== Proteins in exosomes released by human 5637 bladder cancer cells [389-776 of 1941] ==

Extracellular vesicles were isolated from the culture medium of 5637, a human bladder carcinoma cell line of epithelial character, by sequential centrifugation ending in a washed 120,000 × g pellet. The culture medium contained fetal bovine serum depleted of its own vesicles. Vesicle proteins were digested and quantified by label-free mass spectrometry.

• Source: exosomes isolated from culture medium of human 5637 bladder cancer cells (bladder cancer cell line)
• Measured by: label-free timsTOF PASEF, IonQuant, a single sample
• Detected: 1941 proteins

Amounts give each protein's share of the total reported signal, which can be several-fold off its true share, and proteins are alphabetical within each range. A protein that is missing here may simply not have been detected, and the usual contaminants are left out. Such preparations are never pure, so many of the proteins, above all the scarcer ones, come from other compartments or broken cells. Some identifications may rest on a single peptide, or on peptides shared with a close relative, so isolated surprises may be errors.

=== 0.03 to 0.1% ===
• ABCC1, Multidrug resistance-associated protein 1 [P33527]
• ABCC4, ATP-binding cassette sub-family C member 4 [O15439]
• ABI1, Abl interactor 1 [Q8IZP0]
• ACSL3, Fatty acid CoA ligase Acsl3 [O95573]
• ACTR2, Actin-related protein 2 [P61160]
• ADH5, Alcohol dehydrogenase class-3 [P11766]
• AGO2, Protein argonaute-2 [Q9UKV8]
• AHNAK, Neuroblast differentiation-associated protein AHNAK [Q09666]
• AKR1B1, Aldo-keto reductase family 1 member B1 [P15121]
• ALCAM, CD166 antigen [Q13740]
• ANXA7, Annexin A7 [P20073]
• ANXA8, Annexin A8 [P13928]
• AP1B1, AP-1 complex subunit beta-1 [Q10567]
• AP2B1, AP-2 complex subunit beta [P63010]
• ARHGDIB, Rho GDP-dissociation inhibitor 2 [P52566]
• ARPC2, Actin-related protein 2/3 complex subunit 2 [O15144]
• ARPC4, Actin-related protein 2/3 complex subunit 4 [P59998]
• ASS1, Argininosuccinate synthase [P00966]
• ATIC, Bifunctional purine biosynthesis protein ATIC [P31939]
• ATL3, Atlastin-3 [Q6DD88]
• ATP6V0A1, V-type proton ATPase 116 kDa subunit a 1 [Q93050]
• ATXN10, Ataxin-10 [Q9UBB4]
• B2M, Beta-2-microglobulin [P61769]
• BCAP31, B-cell receptor-associated protein 31 [P51572]
• BUB3, Mitotic checkpoint protein BUB3 [O43684]
• C4BPA, C4b-binding protein alpha chain [P04003]
• CAD, Multifunctional protein CAD [P27708]
• CAND1, Cullin-associated NEDD8-dissociated protein 1 [Q86VP6]
• CAPN1, Calpain-1 catalytic subunit [P07384]
• CAPN5, Calpain-5 [O15484]
• CAPRIN1, Caprin-1 [Q14444]
• CAPZA1, F-actin-capping protein subunit alpha-1 [P52907]
• CAT, Catalase [P04040]
• CBR1, Carbonyl reductase [NADPH] 1 [P16152]
• CBX5, Chromobox protein homolog 5 [P45973]
• CCAR2, Cell cycle and apoptosis regulator protein 2 [Q8N163]
• CCT6A, T-complex protein 1 subunit zeta [P40227]
• CD59, CD59 glycoprotein [P13987]
• CDC42, Cell division control protein 42 homolog [P60953]
• CDCP1, CUB domain-containing protein 1 [Q9H5V8]
• CDH1, Cadherin-1 [P12830]
• CHMP4B, Charged multivesicular body protein 4b [Q9H444]
• CLTB, Clathrin light chain B [P09497]
• COL12A1, Collagen alpha-1(XII) chain [Q99715]
• COMP, Cartilage oligomeric matrix protein [P49747]
• CORO1A, Coronin-1A [P31146]
• CORO1C, Coronin-1C [Q9ULV4]
• CPB2, Carboxypeptidase B2 [Q96IY4]
• CPNE2, Copine-2 [Q96FN4]
• CPNE8, Copine-8 [Q86YQ8]
• CSDE1, Cold shock domain-containing protein E1 [O75534]
• CSE1L, Exportin-2 [P55060]
• CSNK2A1, Casein kinase II subunit alpha [P68400]
• CSTB, Cystatin-B [P04080]
• CTNNB1, Catenin beta-1 [P35222]
• CTPS1, CTP synthase 1 [P17812]
• CYFIP1, Cytoplasmic FMR1-interacting protein 1 [Q7L576]
• CYRIB, CYFIP-related Rac1 interactor B [Q9NUQ9]
• DAG1, Dystroglycan 1 [Q14118]
• DBNL, Drebrin-like protein [Q9UJU6]
• DCTN2, Dynactin subunit 2 [Q13561]
• DDOST, Dolichyl-diphosphooligosaccharide--protein glycosyltransferase 48 kDa subunit [P39656]
• DDX17, Probable ATP-dependent RNA helicase DDX17 [Q92841]
• DDX39A, ATP-dependent RNA helicase DDX39A [O00148]
• DDX3X, ATP-dependent RNA helicase DDX3X [O00571]
• DEK, Protein DEK [P35659]
• DIAPH1, Protein diaphanous homolog 1 [O60610]
• DIP2B, Disco-interacting protein 2 homolog B [Q9P265]
• DNAJC5, DnaJ homolog subfamily C member 5 [Q9H3Z4]
• DNM1, Dynamin-1 [Q05193]
• DNM2, Dynamin-2 [P50570]
• DSG2, Desmoglein-2 [Q14126]
• DSTN, Destrin [P60981]
• EEF1D, Elongation factor 1-delta [P29692]
• EIF3A, Eukaryotic translation initiation factor 3 subunit A [Q14152]
• EIF3B, Eukaryotic translation initiation factor 3 subunit B [P55884]
• EIF3C, Eukaryotic translation initiation factor 3 subunit C [Q99613]
• EIF3F, Eukaryotic translation initiation factor 3 subunit F [O00303]
• EIF4A3, Eukaryotic initiation factor 4A-III [P38919]
• EPB41, Protein 4.1 [P11171]
• FABP1, Fatty acid-binding protein, liver [P07148]
• FAM3C, Protein FAM3C [Q92520]
• FASN, Fatty acid synthase [P49327]
• FKBP1A, Peptidyl-prolyl cis-trans isomerase FKBP1A [P62942]
• FKBP4, Peptidyl-prolyl cis-trans isomerase FKBP4 [Q02790]
• FLOT2, Flotillin-2 [Q14254]
• FTH1, Ferritin heavy chain [P02794]
• GALNT2, Polypeptide N-acetylgalactosaminyltransferase 2 [Q10471]
• GDI1, Rab GDP dissociation inhibitor alpha [P31150]
• GIPC1, PDZ domain-containing protein GIPC1 [O14908]
• GJA1, Gap junction alpha-1 protein [P17302]
• GNAQ, Guanine nucleotide-binding protein G(q) subunit alpha [P50148]
• GNG12, Guanine nucleotide-binding protein G(I)/G(S)/G(O) subunit gamma-12 [Q9UBI6]
• GOLGA7, Golgin subfamily A member 7 [Q7Z5G4]
• HGFAC, Hepatocyte growth factor activator serine protease [Q04756]
• HLA-A, HLA class I histocompatibility antigen, A alpha chain [P04439]
• HLA-C, HLA class I histocompatibility antigen, C alpha chain [P10321]
• HNRNPA1, Heterogeneous nuclear ribonucleoprotein A1 [P09651]
• HNRNPF, Heterogeneous nuclear ribonucleoprotein F [P52597]
• HNRNPH1, Heterogeneous nuclear ribonucleoprotein H [P31943]
• HSD17B4, Peroxisomal multifunctional enzyme type 2 [P51659]
• HSPA4, Heat shock 70 kDa protein 4 [P34932]
• HSPA9, Stress-70 protein, mitochondrial [P38646]
• HSPB1, Heat shock protein beta-1 [P04792]
• HSPD1, 60 kDa heat shock protein, mitochondrial [P10809]
• HSPH1, Heat shock protein 105 kDa [Q92598]
• HUWE1, E3 ubiquitin-protein ligase HUWE1 [Q7Z6Z7]
• ICAM1, Intercellular adhesion molecule 1 [P05362]
• KPNA2, Importin subunit alpha-1 [P52292]
• KPNB1, Importin subunit beta-1 [Q14974]
• KTN1, Kinectin [Q86UP2]
• LASP1, LIM and SH3 domain protein 1 [Q14847]
• LGALS1, Galectin-1 [P09382]
• LGALS3BP, Galectin-3-binding protein [Q08380]
• LIMS1, LIM and senescent cell antigen-like-containing domain protein 1 [P48059]
• LMAN1, Protein ERGIC-53 [P49257]
• LMNB1, Lamin-B1 [P20700]
• LNPEP, Leucyl-cystinyl aminopeptidase [Q9UIQ6]
• LYN, Tyrosine-protein kinase Lyn [P07948]
• MACF1
• MACROH2A1, Core histone macro-H2A.1 [O75367]
• MATR3, Matrin-3 [P43243]
• MDH1, Malate dehydrogenase, cytoplasmic [P40925]
• MIF, Macrophage migration inhibitory factor [P14174]
• MMP14, Matrix metalloproteinase-14 [P50281]
• MOB1B, MOB kinase activator 1B [Q7L9L4]
• MPZL1, Myelin protein zero-like protein 1 [O95297]
• MYL1, Myosin light chain 1/3, skeletal muscle isoform [P05976]
• MYO9B, Unconventional myosin-IXb [Q13459]
• NAP1L4, Nucleosome assembly protein 1-like 4 [Q99733]
• NAPA, Alpha-soluble NSF attachment protein [P54920]
• NCBP1, Nuclear cap-binding protein subunit 1 [Q09161]
• NCKAP1, Nck-associated protein 1 [Q9Y2A7]
• NCSTN, Nicastrin [Q92542]
• NDFIP1, NEDD4 family-interacting protein 1 [Q9BT67]
• NF1, Neurofibromin [P21359]
• NIBAN2, Protein Niban 2 [Q96TA1]
• NID1, Nidogen-1 [P14543]
• NUCKS1, Nuclear ubiquitous casein and cyclin-dependent kinase substrate 1 [Q9H1E3]
• OTUB1, Ubiquitin thioesterase OTUB1 [Q96FW1]
• P4HB, Protein disulfide-isomerase [P07237]
• PACSIN3, Protein kinase C and casein kinase substrate in neurons protein 3 [Q9UKS6]
• PARK7, Parkinson disease protein 7 [Q99497]
• PARP1, Poly [ADP-ribose] polymerase 1 [P09874]
• PARVB, Beta-parvin [Q9HBI1]
• PDIA4, Protein disulfide-isomerase A4 [P13667]
• PEBP1, Phosphatidylethanolamine-binding protein 1 [P30086]
• PGD, 6-phosphogluconate dehydrogenase, decarboxylating [P52209]
• PHB2, Prohibitin-2 [Q99623]
• PKP2, Plakophilin-2 [Q99959]
• PLP2, Proteolipid protein 2 [Q04941]
• PLXNB2, Plexin-B2 [O15031]
• PPP1CB, Serine/threonine-protein phosphatase PP1-beta catalytic subunit [P62140]
• PPP1CC, Serine/threonine-protein phosphatase PP1-gamma catalytic subunit [P36873]
• PPP2R1A, Serine/threonine-protein phosphatase 2A 65 kDa regulatory subunit A alpha isoform [P30153]
• PRDX3, Thioredoxin-dependent peroxide reductase, mitochondrial [P30048]
• PRDX4, Peroxiredoxin-4 [Q13162]
• PRDX5, Peroxiredoxin-5, mitochondrial [P30044]
• PRG4, Proteoglycan 4 [Q92954]
• PRKCB, Protein kinase C beta type [P05771]
• PRKDC, DNA-dependent protein kinase catalytic subunit [P78527]
• PRPF8, Pre-mRNA-processing-splicing factor 8 [Q6P2Q9]
• PSMA1, Proteasome subunit alpha type-1 [P25786]
• PSMA3, Proteasome subunit alpha type-3 [P25788]
• PSMA4, Proteasome subunit alpha type-4 [P25789]
• PSMA5, Proteasome subunit alpha type-5 [P28066]
• PSMA7, Proteasome subunit alpha type-7 [O14818]
• PSMB1, Proteasome subunit beta type-1 [P20618]
• PSMB4, Proteasome subunit beta type-4 [P28070]
• PSMB5, Proteasome subunit beta type-5 [P28074]
• PSMC1, 26S proteasome regulatory subunit 4 [P62191]
• PSMC2, 26S proteasome regulatory subunit 7 [P35998]
• PSMC3, 26S proteasome regulatory subunit 6A [P17980]
• PSMC5, 26S proteasome regulatory subunit 8 [P62195]
• PSMD1, 26S proteasome non-ATPase regulatory subunit 1 [Q99460]
• PSMD13, 26S proteasome non-ATPase regulatory subunit 13 [Q9UNM6]
• PSMD3, 26S proteasome non-ATPase regulatory subunit 3 [O43242]
• PTGES3, Prostaglandin E synthase 3 [Q15185]
• PTK7, Inactive tyrosine-protein kinase 7 [Q13308]
• PYGM, Glycogen phosphorylase, muscle form [P11217]
• RAB27A, Ras-related protein Rab-27A [P51159]
• RAB6A, Ras-related protein Rab-6A [P20340]
• RANBP1, Ran-specific GTPase-activating protein [P43487]
• RAP2A, Ras-related protein Rap-2a [P10114]
• RAP2B, Ras-related protein Rap-2b [P61225]
• RASA3, Ras GTPase-activating protein 3 [Q14644]
• RCC2, Protein RCC2 [Q9P258]
• RECQL, ATP-dependent DNA helicase Q1 [P46063]
• RHAG, Ammonium transporter Rh type A [Q02094]
• RHEB, GTP-binding protein Rheb [Q15382]
• RPL13, Large ribosomal subunit protein eL13 [P26373]
• RPL13A, Large ribosomal subunit protein uL13 [P40429]
• RPL14, Large ribosomal subunit protein eL14 [P50914]
• RPL15, Large ribosomal subunit protein eL15 [P61313]
• RPL18A, Large ribosomal subunit protein eL20 [Q02543]
• RPL19, Large ribosomal subunit protein eL19 [P84098]
• RPL22, Large ribosomal subunit protein eL22 [P35268]
• RPL23, Large ribosomal subunit protein uL14 [P62829]
• RPL27, Large ribosomal subunit protein eL27 [P61353]
• RPL28, Large ribosomal subunit protein eL28 [P46779]
• RPL3, Large ribosomal subunit protein uL3 [P39023]
• RPL31, Large ribosomal subunit protein eL31 [P62899]
• RPL35A, Large ribosomal subunit protein eL33 [P18077]
• RPL6, Large ribosomal subunit protein eL6 [Q02878]
• RPL8, Large ribosomal subunit protein uL2 [P62917]
• RPLP1, Large ribosomal subunit protein P1 [P05386]
• RPS14, Small ribosomal subunit protein uS11 [P62263]
• RPS15A, Small ribosomal subunit protein uS8 [P62244]
• RPS18, Small ribosomal subunit protein uS13 [P62269]
• RPS20, Small ribosomal subunit protein uS10 [P60866]
• RPS23, Small ribosomal subunit protein uS12 [P62266]
• RPS26, Small ribosomal subunit protein eS26 [P62854]
• RPS5, Small ribosomal subunit protein uS7 [P46782]
• RRP12, RRP12-like protein [Q5JTH9]
• RSU1, Ras suppressor protein 1 [Q15404]
• RUVBL1, RuvB-like 1 [Q9Y265]
• S100A16, Protein S100-A16 [Q96FQ6]
• S100A8, Protein S100-A8 [P05109]
• SAA4, Serum amyloid A-4 protein [P35542]
• SART3, Spliceosome associated factor 3, U4/U6 recycling protein [Q15020]
• SCAMP2, Secretory carrier-associated membrane protein 2 [O15127]
• SCAMP3, Secretory carrier-associated membrane protein 3 [O14828]
• SEPTIN11, Septin-11 [Q9NVA2]
• SEPTIN2, Septin-2 [Q15019]
• SERPINB1, Leukocyte elastase inhibitor [P30740]
• SERPINB5, Serpin B5 [P36952]
• SERPINF1, Pigment epithelium-derived factor [P36955]
• SF3A3, Splicing factor 3A subunit 3 [Q12874]
• SFPQ, Splicing factor, proline- and glutamine-rich [P23246]
• SHBG, Sex hormone-binding globulin [P04278]
• SLC25A3, Solute carrier family 25 member 3 [Q00325]
• SLC29A1, Equilibrative nucleoside transporter 1 [Q99808]
• SLC44A2, Choline transporter-like protein 2 [Q8IWA5]
• SLC4A1, Band 3 anion transport protein [P02730]
• SLC7A1, High affinity cationic amino acid transporter 1 [P30825]
• SMC4, Structural maintenance of chromosomes protein 4 [Q9NTJ3]
• SNAP23, Synaptosomal-associated protein 23 [O00161]
• SNX5, Sorting nexin-5 [Q9Y5X3]
• STX4, Syntaxin-4 [Q12846]
• SUPT16H, FACT complex subunit SPT16 [Q9Y5B9]
• TCOF1, Treacle protein [Q13428]
• TCP1, T-complex protein 1 subunit alpha [P17987]
• TES, Testin [Q9UGI8]
• TFG, Protein TFG [Q92734]
• THBS4, Thrombospondin-4 [P35443]
• TINAGL1, Tubulointerstitial nephritis antigen-like [Q9GZM7]
• TKT, Transketolase [P29401]
• TM9SF2, Transmembrane 9 superfamily member 2 [Q99805]
• TMED2, Transmembrane emp24 domain-containing protein 2 [Q15363]
• TOP1, DNA topoisomerase 1 [P11387]
• TPM4, Tropomyosin alpha-4 chain [P67936]
• TPP2, Tripeptidyl-peptidase 2 [P29144]
• TPT1, Translationally-controlled tumor protein [P13693]
• TSG101, Tumor susceptibility gene 101 protein [Q99816]
• TUBAL3, Tubulin alpha chain-like 3 [A6NHL2]
• UBE2N, Ubiquitin-conjugating enzyme E2 N [P61088]
• UNC45A, Protein unc-45 homolog A [Q9H3U1]
• VAMP7, Vesicle-associated membrane protein 7 [P51809]
• VAMP8, Vesicle-associated membrane protein 8 [Q9BV40]
• VAPA, Vesicle-associated membrane protein-associated protein A [Q9P0L0]
• VAT1, Synaptic vesicle membrane protein VAT-1 homolog [Q99536]
• VDAC2, Non-selective voltage-gated ion channel VDAC2 [P45880]
• WDR1, WD repeat-containing protein 1 [O75083]
• ZGRF1, 5'-3' DNA helicase ZGRF1 [Q86YA3]

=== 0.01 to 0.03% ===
• ACACA, Acetyl-CoA carboxylase 1 [Q13085]
• ACTR3, Actin-related protein 3 [P61158]
• AKAP12, A-kinase anchor protein 12 [Q02952]
• AKR1A1, Aldo-keto reductase family 1 member A1 [P14550]
• AOC3, Amine oxidase [copper-containing] 3 [Q16853]
• ARPC1B, Actin-related protein 2/3 complex subunit 1B [O15143]
• ATP6V0D1, V-type proton ATPase subunit d 1 [P61421]
• BAIAP2L1, BAR/IMD domain-containing adapter protein 2-like 1 [Q9UHR4]
• BCAM, Basal cell adhesion molecule [P50895]
• BROX, BRO1 domain-containing protein BROX [Q5VW32]
• CALR, Calreticulin [P27797]
• CAPZA2, F-actin-capping protein subunit alpha-2 [P47755]
• CBX3, Chromobox protein homolog 3 [Q13185]
• CDK5, Cyclin-dependent kinase 5 [Q00535]
• CHP1, Calcineurin B homologous protein 1 [Q99653]
• CNDP2, Cytosolic non-specific dipeptidase [Q96KP4]
• COL10A1, Collagen alpha-1(X) chain [Q03692]
• COPB1, Coatomer subunit beta [P53618]
• COTL1, Coactosin-like protein [Q14019]
• DHX15, ATP-dependent RNA helicase DHX15 [O43143]
• DHX9, ATP-dependent RNA helicase A [Q08211]
• EIF1, Eukaryotic translation initiation factor 1 [P41567]
• EIF3D, Eukaryotic translation initiation factor 3 subunit D [O15371]
• EIF3I, Eukaryotic translation initiation factor 3 subunit I [Q13347]
• EIF5A, Eukaryotic translation initiation factor 5A-1 [P63241]
• EIF5B, Eukaryotic translation initiation factor 5B [O60841]
• EPRS1, Bifunctional glutamate/proline--tRNA ligase [P07814]
• EPS15, Epidermal growth factor receptor substrate 15 [P42566]
• ERLIN2, Erlin-2 [O94905]
• ERP44, Endoplasmic reticulum resident protein 44 [Q9BS26]
• FARP1, FERM, ARHGEF and pleckstrin domain-containing protein 1 [Q9Y4F1]
• FAT4, Protocadherin Fat 4 [Q6V0I7]
• FERMT1, Fermitin family homolog 1 [Q9BQL6]
• FMNL2, Formin-like protein 2 [Q96PY5]
• FXYD3, FXYD domain-containing ion transport regulator 3 [Q14802]
• GAPDHS, Glyceraldehyde-3-phosphate dehydrogenase, testis-specific [O14556]
• GARS1, Glycine--tRNA ligase [P41250]
• GEMIN5, Gem-associated protein 5 [Q8TEQ6]
• GMPS, GMP synthase [glutamine-hydrolyzing] [P49915]
• GNA14, Guanine nucleotide-binding protein subunit alpha-14 [O95837]
• GSTO1, Glutathione S-transferase omega-1 [P78417]
• HDAC2, Histone deacetylase 2 [Q92769]
• HGS, Hepatocyte growth factor-regulated tyrosine kinase substrate [O14964]
• HNRNPA3, Heterogeneous nuclear ribonucleoprotein A3 [P51991]
• HNRNPR, Heterogeneous nuclear ribonucleoprotein R [O43390]
• HP1BP3, Heterochromatin protein 1-binding protein 3 [Q5SSJ5]
• IARS1, Isoleucine--tRNA ligase, cytoplasmic [P41252]
• IDH1, Isocitrate dehydrogenase [NADP] cytoplasmic [O75874]
• IDH2, Isocitrate dehydrogenase [NADP], mitochondrial [P48735]
• IGF2BP2, Insulin-like growth factor 2 mRNA-binding protein 2 [Q9Y6M1]
• IGFBP3, Insulin-like growth factor-binding protein 3 [P17936]
• IGSF8, Immunoglobulin superfamily member 8 [Q969P0]
• ILF2, Interleukin enhancer-binding factor 2 [Q12905]
• ITGAV, Integrin alpha-V [P06756]
• KIF2A, Kinesin-like protein KIF2A [O00139]
• KIF5B, Kinesin-1 heavy chain [P33176]
• LAMB3, Laminin subunit beta-3 [Q13751]
• LAMP2, Lysosome-associated membrane glycoprotein 2 [P13473]
• LARS1, Leucine--tRNA ligase, cytoplasmic [Q9P2J5]
• LUC7L2, Putative RNA-binding protein Luc7-like 2 [Q9Y383]
• MAP4K4, Mitogen-activated protein kinase kinase kinase kinase 4 [O95819]
• MAT2A, S-adenosylmethionine synthase isoform type-2 [P31153]
• MELTF, Melanotransferrin [P08582]
• MTA2, Metastasis-associated protein MTA2 [O94776]
• MYO18A
• NAMPT, Nicotinamide phosphoribosyltransferase [P43490]
• NID2, Nidogen-2 [Q14112]
• NUDC, Nuclear migration protein nudC [Q9Y266]
• PCMT1, Protein-L-isoaspartate(D-aspartate) O-methyltransferase [P22061]
• PCNA, Proliferating cell nuclear antigen [P12004]
• PFKL, ATP-dependent 6-phosphofructokinase, liver type [P17858]
• PLAA, Phospholipase A-2-activating protein [Q9Y263]
• PRMT5, Protein arginine N-methyltransferase 5 [O14744]
• PRPF19, Pre-mRNA-processing factor 19 [Q9UMS4]
• PSMA6, Proteasome subunit alpha type-6 [P60900]
• PSMC4, 26S proteasome regulatory subunit 6B [P43686]
• PSMD6, 26S proteasome non-ATPase regulatory subunit 6 [Q15008]
• PSME1, Proteasome activator complex subunit 1 [Q06323]
• RAB34
• RBM39, RNA-binding protein 39 [Q14498]
• RP2, Protein XRP2 [O75695]
• RPL12, Large ribosomal subunit protein uL11 [P30050]
• RPL21, Large ribosomal subunit protein eL21 [P46778]
• RPL23A, Large ribosomal subunit protein uL23 [P62750]
• RPL32, Large ribosomal subunit protein eL32 [P62910]
• RPN2, Dolichyl-diphosphooligosaccharide--protein glycosyltransferase subunit 2 [P04844]
• RPS13, Small ribosomal subunit protein uS15 [P62277]
• RRM1, Ribonucleoside-diphosphate reductase large subunit [P23921]
• RTCB, RNA-splicing ligase RtcB homolog [Q9Y3I0]
• SARS1, Serine--tRNA ligase, cytoplasmic [P49591]
• SART1, U4/U6.U5 tri-snRNP-associated protein 1 [O43290]
• SCAMP1, Secretory carrier-associated membrane protein 1 [O15126]
• SCRIB
• SEC31A, Protein transport protein Sec31A [O94979]
• SHMT1, Serine hydroxymethyltransferase, cytosolic [P34896]
• SLC38A1, Sodium-coupled neutral amino acid symporter 1 [Q9H2H9]
• SLC9A3R1
• SOD1, Superoxide dismutase [Cu-Zn] [P00441]
• SSR4, Translocon-associated protein subunit delta [P51571]
• ST13, Hsc70-interacting protein [P50502]
• TALDO1, Transaldolase [P37837]
• TARS1, Threonine--tRNA ligase 1, cytoplasmic [P26639]
• THBD, Thrombomodulin [P07204]
• THUMPD3, tRNA (guanine(6)-N(2))-methyltransferase THUMP3 [Q9BV44]
• TMEM30A, Cell cycle control protein 50A [Q9NV96]
• TMPO
• TNPO1, Transportin-1 [Q92973]
• TOP2A, DNA topoisomerase 2-alpha [P11388]
• TPM1, Tropomyosin alpha-1 chain [P09493]
• TSPAN6, Tetraspanin-6 [O43657]
• TXNRD1, Thioredoxin reductase 1, cytoplasmic [Q16881]
• U2AF2, Splicing factor U2AF 65 kDa subunit [P26368]
• UBA6, Ubiquitin-like modifier-activating enzyme 6 [A0AVT1]
• UQCRC2, Cytochrome b-c1 complex subunit 2, mitochondrial [P22695]
• USO1, General vesicular transport factor p115 [O60763]
• USP5, Ubiquitin carboxyl-terminal hydrolase 5 [P45974]
• VPS26A, Vacuolar protein sorting-associated protein 26A [O75436]
• VPS35, Vacuolar protein sorting-associated protein 35 [Q96QK1]
• VPS37B, Vacuolar protein sorting-associated protein 37B [Q9H9H4]
• VPS4B, Vacuolar protein sorting-associated protein 4B [O75351]
• VTA1, Vacuolar protein sorting-associated protein VTA1 homolog [Q9NP79]
• XPO1, Exportin-1 [O14980]
• XRCC5, X-ray repair cross-complementing protein 5 [P13010]
• XRCC6, X-ray repair cross-complementing protein 6 [P12956]